Drosophila melanogaster RfC3 – Replication factor C subunit 3 [Q9VKW3]

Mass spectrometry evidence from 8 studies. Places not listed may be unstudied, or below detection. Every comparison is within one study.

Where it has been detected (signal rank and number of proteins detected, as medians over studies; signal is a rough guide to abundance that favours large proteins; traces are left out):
- embryo — rank 500 of 1600 (1 study)
- S2R+ cells — rank 1000 of 4200 (1 study)
- prepupa — rank 2700 of 6900 (1 study)

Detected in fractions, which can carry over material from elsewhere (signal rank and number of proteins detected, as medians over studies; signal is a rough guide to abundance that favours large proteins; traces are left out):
- embryo, nuclear matrix — rank 72 of 1300 (1 study)
- embryo, nucleus — rank 140 of 3600 (1 study)
- S2 cells, lipid droplets — rank 760 of 4100 (1 study)
- Kc167 cells, nucleus — rank 720 of 3600 (1 study)

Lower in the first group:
- salm knockdown vs wild type [indirect flight muscles of adult Drosophila melanogaster]: 1.6-fold (n=2)

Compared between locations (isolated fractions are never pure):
- jump muscle vs flight muscle [Drosophila melanogaster]: 2.5-fold lower (n=2)